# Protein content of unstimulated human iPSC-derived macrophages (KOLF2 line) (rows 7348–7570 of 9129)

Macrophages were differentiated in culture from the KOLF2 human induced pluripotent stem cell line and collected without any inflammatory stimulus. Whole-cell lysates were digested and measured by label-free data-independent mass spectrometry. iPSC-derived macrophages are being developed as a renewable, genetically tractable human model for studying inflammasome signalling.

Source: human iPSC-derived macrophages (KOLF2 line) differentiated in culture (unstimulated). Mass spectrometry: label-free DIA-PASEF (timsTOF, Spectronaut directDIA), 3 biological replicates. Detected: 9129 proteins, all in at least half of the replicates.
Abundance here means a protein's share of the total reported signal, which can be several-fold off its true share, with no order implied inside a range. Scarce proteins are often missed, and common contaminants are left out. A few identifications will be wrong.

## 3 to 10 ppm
  AGAP1
  AIRIM
  AKAP1
  AKAP7
  AKTIP
  ALPK2
  ANKRD13D
  ANLN
  ARAP2
  ARHGEF37
  ARID2
  ASF1A
  ASNS
  ATG101
  B3GNT7
  BAG4
  BAZ2B
  BGN
  BRMS1L
  BRWD3
  CALCOCO2
  CBLB
  CCDC32
  CD80
  CDC37L1
  CDK10
  CDK13
  CDKN1B
  CENPC
  CENPF
  CEP128
  CFAP36
  CGAS
  CHAC2
  CHEK1
  CHURC1
  CIZ1
  CKM
  CKS2
  CLCN4
  CNST
  COBLL1
  CRADD
  CRTC1
  CTTN
  DAP
  DENND2D
  DGKG
  DKK3
  DOLK
  DPYSL5
  DSN1
  DSP
  DTNB
  DUS1L
  EDNRB
  EFNB2
  EIF4EBP2
  EIF4ENIF1
  ENPP1
  EPHA4
  EPM2A
  ERCC6L
  ERN1
  ERO1B
  EXTL3
  FADS3
  FAM120C
  FAM151B
  FAM83H
  FAT1
  FBXL4
  FBXL6
  FBXW5
  FCAR
  GAB1
  GAP43
  GNAZ
  GPAM
  GPR65
  GTDC1
  HAUS3
  HMCES
  IGSF8
  ING2
  ING4
  ING5
  INPP1
  INPP5B
  ITFG2
  JAZF1
  JDP2
  KATNAL1
  KDM6B
  KHDC4
  KIF14
  KIF2C
  KIF3B
  KLHL22
  KLHL36
  KRT7
  LATS2
  LENG1
  LRATD2
  LRRC20
  MAP3K8
  MARCHF6
  MBTPS2
  MCF2L
  MCRS1
  MED26
  MINK1
  MSL1
  MTHFD2L
  MXRA8
  N4BP2L2
  NACC2
  NCKAP5L
  NEK1
  NEK6
  NFATC3
  NFX1
  NGLY1
  NKIRAS2
  NLRP3
  NLRP9
  NME4
  NOTCH1
  NR4A3
  NSRP1
  NT5DC3
  OLFML2B
  ORC1
  OSCAR
  PACS2
  PAN3
  PARD3
  PATZ1
  PDCD1LG2
  PELI1
  PER3
  PEX1
  PIGH
  PIGQ
  POLR3GL
  PRELID3A
  PSEN2
  PTPRF
  PTPRG
  R3HCC1
  RASGRP3
  RBL2
  RBPMS2
  RC3H1
  RLF
  RNASEH2B
  RNFT1
  ROR2
  RREB1
  RRM2B
  SC5D
  SERPINI1
  SIK3
  SIRT7
  SLC20A2
  SLC25A42
  SLC2A6
  SLC35E1
  SLC39A14
  SLMAP
  SMPD2
  SMYD4
  SNRNP48
  SNUPN
  SPAG5
  SPEG
  ST3GAL4
  STAT4
  STOML1
  STYX
  SYP
  SYTL4
  TACC2
  TAF12
  TAF13
  TAF2
  TARBP2
  TAX1BP1
  TBC1D14
  TCF20
  TECPR2
  TENT5A
  TESK1
  TMEM127
  TMEM161B
  TMEM242
  TMEM260
  TNFSF9
  TNRC6B
  TOPBP1
  TRIM68
  TRIP13
  TSEN54
  TSPAN31
  TSR3
  TTC39C
  TUBB2B
  UBXN8
  UNC119
  UNC5B
  USP22
  WDR54
  YIPF1
  YOD1
  ZBTB34
  ZDHHC17
  ZFAND6
  ZFP64
  ZNF24
  ZNF281
  ZNF414
  ZNF746
  ZRSR2P1